YTH domain-containing protein (LOC100819200), Glycine max

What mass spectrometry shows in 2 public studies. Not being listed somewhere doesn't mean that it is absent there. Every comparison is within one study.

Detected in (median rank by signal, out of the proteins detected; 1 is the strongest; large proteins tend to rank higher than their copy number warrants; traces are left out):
- radicle: no. 610 of 3100 (1 study)
- root: no. 3300 of 5500 (1 study)

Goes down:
- flooding (2 days) vs non-flooded, in wild type, in roots including hypocotyl of 4-day-old soybean seedlings, cultivar Enrei: 1.5x (n=3)